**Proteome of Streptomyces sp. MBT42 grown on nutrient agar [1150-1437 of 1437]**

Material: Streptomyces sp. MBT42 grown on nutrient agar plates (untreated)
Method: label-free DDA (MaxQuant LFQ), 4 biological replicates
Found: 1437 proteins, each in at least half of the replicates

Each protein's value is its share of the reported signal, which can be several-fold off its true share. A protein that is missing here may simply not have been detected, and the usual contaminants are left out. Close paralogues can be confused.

gene_or_accession	name	share (ppm)	found_in
Prokka_07123	dihydropyrimidine dehydrogenase subunit A	71	4/4
Prokka_05076	NADH dehydrogenase-like protein	71	4/4
Prokka_00452	magnesium/cobalt efflux protein CorC	71	4/4
Prokka_03619	Streptomycin 6-kinase	71	4/4
Prokka_01436	hypothetical protein	71	3/4
Prokka_03958	Xylose import ATP-binding protein XylG	70	4/4
Prokka_05986	Putative zinc metalloprotease Rip2	70	4/4
Prokka_03126	Trehalase	70	4/4
Prokka_03662	Malonate--CoA ligase	70	3/4
Prokka_03208	hypothetical protein	70	4/4
Prokka_02410	hypothetical protein	69	3/4
Prokka_06693	putative acetyltransferase	69	4/4
Prokka_01905	sensory histidine kinase CreC	69	4/4
Prokka_01990	putative phosphatase	69	3/4
Prokka_03128	Purine catabolism regulatory protein	69	4/4
Prokka_03358	4-alpha-glucanotransferase	68	4/4
Prokka_02413	Fructose dehydrogenase large subunit	68	4/4
Prokka_04963	30S ribosomal protein S16	68	2/4
Prokka_02572	Transcriptional regulatory protein DegU	67	3/4
Prokka_00388	hypothetical protein	67	4/4
Prokka_00382	DinB superfamily protein	67	2/4
Prokka_03237	Beta-hexosaminidase	67	2/4
Prokka_04288	mycothiol-dependent maleylpyruvate isomerase	67	3/4
Prokka_04238	putative D-amino-acid oxidase	67	3/4
Prokka_05760	Nod factor export ATP-binding protein I	67	3/4
Prokka_07450	D-beta-hydroxybutyrate dehydrogenase	67	4/4
Prokka_02582	Calcineurin-like phosphoesterase	66	3/4
Prokka_02579	hypothetical protein	66	3/4
Prokka_01073	Hybrid signal transduction histidine kinase J	66	4/4
Prokka_05132	Dye-decolorizing peroxidase	66	4/4
Prokka_03909	Methyltransferase-like protein 7A	66	4/4
Prokka_05135	5-amino-6-(5-phospho-D-ribitylamino)uracil phosphatase YwtE	65	4/4
Prokka_01664	Taurine--pyruvate aminotransferase	65	4/4
Prokka_07380	Putative NADPH dehydrogenase C23G7.10c	65	4/4
Prokka_04453	Bialaphos biosynthetic pathway regulatory protein	65	4/4
Prokka_05012	A-factor receptor protein	65	2/4
Prokka_03311	S-(hydroxymethyl)glutathione dehydrogenase	64	3/4
Prokka_04314	putative HTH-type transcriptional regulatorc	64	3/4
Prokka_01191	putative helicase HelY	64	4/4
Prokka_03629	Lactaldehyde dehydrogenase	64	3/4
Prokka_04792	Thioredoxin/glutathione peroxidase BtuE	63	3/4
Prokka_06044	x-prolyl-dipeptidyl aminopeptidase	63	4/4
Prokka_07071	hypothetical protein	63	3/4
Prokka_04410	Geranial dehydrogenase	63	4/4
Prokka_06052	Putative uncharacterized protein YghX	63	4/4
Prokka_04602	putative transcriptional regulatory protein YxjL	63	3/4
Prokka_05414	cAMP-activated global transcriptional regulator CRP	62	4/4
Prokka_03197	Xanthine dehydrogenase	62	4/4
Prokka_01171	tRNA (adenine(58)-N(1))-methyltransferase TrmI	62	3/4
Prokka_03780	hypothetical protein	62	3/4
Prokka_01886	Protein PhnO	62	4/4
Prokka_03807	Bifunctional ligase/repressor BirA	62	3/4
PROKKA_00564	Polyketide cyclase / dehydrase and lipid transport	61	4/4
Prokka_05493	Ribosomal RNA small subunit methyltransferase I	61	4/4
Prokka_01192	Pentalenene oxygenase	60	4/4
Prokka_02630	type VII secretion protein EccE	60	3/4
Prokka_02938	Squalene--hopene cyclase	60	3/4
Prokka_03369	Trans-3-hydroxy-L-proline dehydratase	60	3/4
Prokka_04901	Virulence protein	59	4/4
Prokka_05134	Serine--tRNA ligase 1	59	2/4
Prokka_01797	Putative polysaccharide deacetylase YxkH	59	3/4
Prokka_02355	Chromosomal replication initiator protein DnaA	59	3/4
Prokka_03913	Biotin synthase	59	4/4
Prokka_00678	hypothetical protein	59	4/4
Prokka_00211	Acetolactate synthase	58	3/4
Prokka_02529	putative protein y4aB	58	4/4
Prokka_04542	Iron(3+)-hydroxamate-binding protein FhuD	58	4/4
Prokka_01446	Putative oxidoreductase YceM	58	4/4
Prokka_05151	Glycerophosphodiester phosphodiesterase GDPD6	58	4/4
Prokka_02397	bacillithiol biosynthesis deacetylase BshB1	58	4/4
Prokka_00345	hypothetical protein	58	3/4
Prokka_01826	hypothetical protein	58	4/4
Prokka_01808	5-methylcytosine-specific restriction enzyme A	58	4/4
Prokka_07356	Exochitinase 1	57	4/4
Prokka_01892	HTH-type transcriptional regulator AraB	57	4/4
Prokka_02052	putative isochorismatase family protein YddQ	57	4/4
Prokka_05026	putative indole-3-pyruvate monooxygenase YUCCA8	57	3/4
Prokka_04462	putative proteinc	57	4/4
Prokka_03041	Copper homeostasis protein CutC	56	4/4
Prokka_04684	Glyoxylate/succinic semialdehyde reductase 2, chloroplastic	56	3/4
Prokka_02528	Polyketide cyclase / dehydrase and lipid transport	56	4/4
Prokka_06054	Phospholipase D regulatory chain	55	4/4
Prokka_06391	Hypoxic response protein 1	55	4/4
Prokka_04257		55	4/4
Prokka_02143	Methionine aminopeptidase	55	3/4
Prokka_01712	Chaperone protein DnaJ 1	54	3/4
Prokka_01374	Cytosolic non-specific dipeptidase	54	3/4
Prokka_00907	ATPase involved in DNA repair	54	3/4
Prokka_06431	putative dipeptidase PepE	54	3/4
Prokka_01504	Putative conjugal transfer proteinc	54	2/4
Prokka_02130	3-oxoadipate enol-lactonase 2	54	2/4
Prokka_05313	L-serine dehydratase	53	3/4
Prokka_05409	Adenosine deaminase 1	53	2/4
Prokka_01501	hypothetical protein	53	4/4
Prokka_05510	Lon protease 2	53	3/4
Prokka_03594	FO synthase	53	4/4
Prokka_02583	Long-chain-fatty-acid--CoA ligase FadD15	53	3/4
Prokka_02438	putative 3-hydroxyphenylpropionic transporter MhpT	53	4/4
Prokka_06490	hypothetical protein	53	4/4
Prokka_03503	Peptidyl-tRNA hydrolase PTH2	53	2/4
Prokka_06375	hypothetical protein	52	4/4
Prokka_04175	putative HTH-type transcriptional regulator YieP	52	3/4
Prokka_05786	putative serine/threonine-protein kinase	52	4/4
Prokka_03801	Maf-like protein	52	3/4
Prokka_07092	hypothetical protein	51	4/4
Prokka_02237	Putative glutamate--cysteine ligase 2-3	51	2/4
Prokka_04274	tRNA3(Ser)-specific nuclease WapA	51	4/4
Prokka_02259	bifunctional RNase H/acid phosphatase	50	4/4
Prokka_07502	Tellurium resistance protein TerB	50	3/4
Prokka_00607	N-carbamoyl-L-amino acid hydrolase	49	4/4
Prokka_03677	hypothetical protein	49	3/4
Prokka_03154	putative Actinobacterial protein	49	4/4
Prokka_07036	Oxygen regulatory protein NreC	49	4/4
Prokka_04789	Acyl-CoA thioesterase 2	49	4/4
Prokka_03561	Sensor histidine kinase ResE	48	4/4
Prokka_02502	hypothetical protein	48	3/4
Prokka_03315	putative metal-dependent hydrolase of the TIM-barrel fold protein	48	4/4
Prokka_00963	hypothetical protein	48	3/4
Prokka_04980	putative MFS-type transporter YxiO	48	3/4
Prokka_06592	hypothetical protein	47	4/4
Prokka_04401	Serine/threonine-protein kinase AfsK	47	2/4
Prokka_00679	Glycerophosphoryl diester phosphodiesterase	46	4/4
Prokka_05803	Maltodextrin transport system permease protein MdxG	46	4/4
Prokka_06730	Septum site-determining protein MinD	46	4/4
Prokka_01190	Diacylglycerol kinase	46	3/4
Prokka_03643	Spore photoproduct lyase	45	2/4
Prokka_03496	Monoacylglycerol lipase abhd6-B	45	3/4
Prokka_02473	putative secreted protein	45	4/4
Prokka_00458	Ribonuclease Z	45	3/4
Prokka_06632	Molybdate-binding protein	45	3/4
Prokka_04853	hypothetical protein	44	4/4
Prokka_04733	UvrABC system protein A	44	3/4
Prokka_01220	putative protein YJL213W	44	4/4
Prokka_04201	Putative branched-chain-amino-acid aminotransferase	44	2/4
Prokka_06367	putative HTH-type transcriptional regulator YcgE	44	4/4
Prokka_00976	putative HTH-type transcriptional regulator YcgE	43	3/4
Prokka_04617	Anti-sigma-B factor antagonist	43	3/4
Prokka_01311	putative protein YdbA	43	4/4
Prokka_02298	Tellurium resistance protein TerD	43	4/4
Prokka_03620	hypothetical protein	43	3/4
Prokka_00344	putative ATPase	43	2/4
Prokka_00285	Inner membrane protein YccF	43	4/4
Prokka_05188	hypothetical protein	42	4/4
Prokka_04431	ATP-dependent DNA helicase UvrD1	42	4/4
Prokka_06100	Propionyl-CoA carboxylase beta chain	42	2/4
Prokka_07015	Arginine biosynthesis bifunctional protein ArgJ beta chain	42	3/4
Prokka_05861	hypothetical protein	42	4/4
Prokka_00615	putative DNA-binding transcriptional regulator	42	3/4
Prokka_01522	Thymidylate kinase	42	2/4
Prokka_03709	RNA polymerase sigma factor SigA	42	4/4
Prokka_00322	Putative adenosine/adenine deaminase	41	2/4
Prokka_03095	Release factor glutamine methyltransferase	41	4/4
Prokka_04712	Trehalose/maltose-binding protein MalE	41	2/4
Prokka_03198	Xanthine oxidase	41	3/4
Prokka_04683	Lactate 2-monooxygenase	41	2/4
Prokka_04050	UvrABC system protein C	40	3/4
Prokka_03684	Putative pit accessory protein	40	2/4
Prokka_05572	putative HTH-type transcriptional regulator YxaD	40	2/4
Prokka_00789	putative proteinc	40	2/4
Prokka_06462	hypothetical protein	40	4/4
Prokka_01294	hypothetical protein	40	4/4
Prokka_00226	hypothetical protein	39	3/4
Prokka_02411	hypothetical protein	39	3/4
Prokka_01154	hypothetical protein	39	3/4
Prokka_01843	Tunicamycin resistance protein	39	4/4
Prokka_04907	L-cystine transport system permease protein YecS	39	3/4
Prokka_05119	putative glycerophosphoryl diester phosphodiesterase 1	39	4/4
Prokka_01872	Penicillin-binding protein 1A	39	4/4
Prokka_05174	Glucosamine-specific phosphotransferase enzyme IIA component	38	4/4
Prokka_03609	Putative hydrolasec	38	4/4
Prokka_02047	putative 3-mercaptopyruvate sulfurtransferase	38	3/4
Prokka_00068	hypothetical protein	37	4/4
Prokka_07035	Shikimate transporter	37	2/4
Prokka_06381	putative carboxypeptidase PM20D1	37	3/4
Prokka_03268	Phosphoserine phosphatase RsbU	37	2/4
Prokka_05618	Putative transcriptional regulator YwtF	37	4/4
Prokka_03390	putative protein ycf39	37	3/4
Prokka_04463	Pyridoxamine--pyruvate transaminase	37	2/4
Prokka_00877	Pantothenate kinase	36	4/4
Prokka_05686	D-alanyl-D-alanine carboxypeptidase	36	4/4
Prokka_04649	Acetolactate synthase	36	2/4
Prokka_02712	hypothetical protein	35	2/4
Prokka_04075	putative proteinc	35	2/4
Prokka_00637	hypothetical protein	35	2/4
Prokka_01798	AAA family ATPase, CDC48 subfamily	35	4/4
Prokka_04319	Pentalenene oxygenase	35	4/4
Prokka_07464	ABC transporter periplasmic-binding protein YtfQ	35	2/4
Prokka_02407	Ribosomal-protein-alanine acetyltransferase	35	3/4
Prokka_01487	Beta-lactamase-like protein 2	35	4/4
Prokka_06606	Exoglucanase A	34	4/4
Prokka_02288	putative MFS-type transporter	34	3/4
Prokka_03574	Ribosomal RNA large subunit methyltransferase G	34	4/4
Prokka_03727	putative oxidoreductase CzcO-like protein	34	3/4
Prokka_03443	Putative 2-succinyl-6-hydroxy-2,4-cyclohexadiene-1-carboxylate synthase	33	2/4
Prokka_02243	Thymidine phosphorylase	33	4/4
Prokka_01593	Narbonolide/10-deoxymethynolide synthase PikA1, modules 1 and 2	33	3/4
Prokka_05680	putative oxidoreductasec	33	3/4
Prokka_04098	27-O-demethylrifamycin SV methyltransferase	33	3/4
Prokka_00606	8-oxoguanine deaminase	33	4/4
Prokka_04399	Aculeacin-A acylase large subunit	33	4/4
Prokka_01923	Glycerol-3-phosphate dehydrogenase	32	2/4
Prokka_03340	Bacitracin transport ATP-binding protein BcrA	32	2/4
Prokka_00776	putative dual-specificity RNA methyltransferase RlmN	32	4/4
Prokka_03498	Protoporphyrinogen oxidase	32	3/4
Prokka_07589	Putative uridine kinase C227.14	32	4/4
Prokka_02446	Tellurium resistance protein TerE	32	2/4
Prokka_03057	Fumarate reductase (CoM/CoB) subunit A	32	2/4
Prokka_03798	HTH-type transcriptional regulator	31	4/4
Prokka_02574	1-acyl-sn-glycerol-3-phosphate acyltransferase 1, chloroplastic	31	2/4
Prokka_03990	Lon protease	31	4/4
Prokka_02846	Anti-sigma F factor antagonist	31	3/4
Prokka_03339	methionine aminopeptidase	31	2/4
Prokka_06471	Salicyloyl-CoA 5-hydroxylase	31	2/4
Prokka_06355	55.5 kDa and 49.5 kDa sporulation proteins	31	3/4
Prokka_06480	Gamma-glutamylputrescine oxidoreductase	30	2/4
Prokka_06199	Elongation factor G 2	30	3/4
Prokka_05007	hypothetical protein	30	2/4
Prokka_01840	hypothetical protein	29	2/4
Prokka_01158	hypothetical protein	29	2/4
Prokka_07411	Anthracycline biosynthesis protein DnrV	29	3/4
Prokka_04335	Ribosomal RNA small subunit methyltransferase A	29	2/4
Prokka_06049	putative RNA pseudouridine synthase	29	2/4
Prokka_07075	PPOX class probable F420-dependent enzyme	29	4/4
Prokka_01084	hypothetical protein	29	2/4
Prokka_06424	Oligopeptide transport ATP-binding protein OppD	28	4/4
Prokka_04216	Putative ribosome biogenesis GTPase RsgA	28	4/4
Prokka_04348	Trans-aconitate 2-methyltransferase	28	3/4
Prokka_04413	Prenyltransferase and squalene oxidase repeat	28	2/4
Prokka_01012	ATP-dependent RecD-like DNA helicase	27	3/4
Prokka_04391	Alcohol dehydrogenase 1	27	3/4
Prokka_05016	D-alanyl-D-alanine carboxypeptidase	27	4/4
Prokka_03739	Ribose import ATP-binding protein RbsA 2	27	2/4
Prokka_03352	Trehalose/maltose-binding protein MalE	27	3/4
Prokka_03779	putative lipoprotein in oleD 5region	27	3/4
Prokka_00917	Alpha-glucosidase 2	25	2/4
Prokka_03707	5-methylcytosine-specific restriction enzyme subunit McrC	25	2/4
Prokka_04469	8-amino-7-oxononanoate synthase	25	2/4
Prokka_03776	Phosphotransferase enzyme family protein	24	2/4
Prokka_05639	Putative acyl-CoA dehydrogenase AidB	24	2/4
Prokka_05748	Arginine deiminase	24	2/4
Prokka_03742	HTH-type transcriptional repressor YvoA	24	2/4
Prokka_05114	3-(3-hydroxy-phenyl)propionate/3-hydroxycinnamic acid hydroxylase	23	3/4
Prokka_01834	ATP-dependent RecD-like DNA helicase	23	3/4
Prokka_06398	Glyoxalase-like domain protein	23	2/4
Prokka_02636	ESX-4 secretion system protein EccC4	22	4/4
Prokka_05256	putative sugar transferase	22	2/4
Prokka_00824	hypothetical protein	22	2/4
Prokka_02983	Arylesterase	21	2/4
Prokka_01361	Unsaturated glucuronyl hydrolase	21	2/4
Prokka_03985	hypothetical protein	21	3/4
Prokka_05396	putative deferrochelatase/peroxidase EfeN	20	3/4
Prokka_02850	putative HTH-type transcriptional regulator YuzN	20	2/4
Prokka_05807	Bialaphos biosynthetic pathway regulatory protein	20	2/4
Prokka_05617	acyl-CoA synthetase	20	2/4
Prokka_04528	Non-hemolytic phospholipase C	20	2/4
Prokka_05437	Quinolinate synthase A	19	3/4
Prokka_04534	putative ABC transporter ATP-binding protein	18	4/4
Prokka_00775	Thiamine-binding periplasmic protein	18	2/4
Prokka_02722	putative ATP-dependent helicase	17	2/4
Prokka_03808	Adenylate cyclase	17	2/4
Prokka_01902	hypothetical protein	17	2/4
Prokka_00772	hypothetical protein	17	2/4
Prokka_05910	hypothetical protein	17	2/4
Prokka_02046	putative proteinc	17	2/4
Prokka_00892	Chaperone protein DnaK	16	2/4
Prokka_04749	putative D-xylose utilization operon transcriptional repressor	16	2/4
Prokka_04148	Heme A synthase	16	2/4
Prokka_01303	Linear gramicidin dehydrogenase LgrE	15	2/4
Prokka_02575	Thermostable monoacylglycerol lipase	15	2/4
Prokka_06055	Protein-disulfide isomerase	15	2/4
Prokka_03942	hypothetical protein	15	2/4
Prokka_03873	hypothetical protein	15	2/4
Prokka_00570	HTH-type transcriptional regulator LutR	15	2/4
Prokka_04944	Nicotinate-nucleotide--dimethylbenzimidazole phosphoribosyltransferase	14	2/4
Prokka_06599	mycofactocin system glycosyltransferase	14	2/4
Prokka_05721	putative ABC transporter ATP-binding protein YdiF	14	2/4
Prokka_03538	L-ornithine N(5)-monooxygenase	13	2/4
Prokka_06236	ATP-dependent RNA helicase HrpA	13	2/4
Prokka_04404	putative protein YybG	13	2/4
Prokka_05968	Lipoprotein LpqB	13	2/4
Prokka_07376	Anthranilate 3-monooxygenase oxygenase component	12	2/4
Prokka_01629	hypothetical protein	12	2/4
Prokka_02496	hypothetical protein	11	2/4
Prokka_07337	D-alanyl-D-alanine carboxypeptidase	9.7	2/4
Prokka_01289	Cytosolic non-specific dipeptidase	9.7	2/4
Prokka_00365	putative NTPase (NACHT family)	9.4	2/4
Prokka_06351	Phosphatidylglycerol lysyltransferase	9.2	2/4
Prokka_03342	putative ABC transporter ATP-binding protein	8	2/4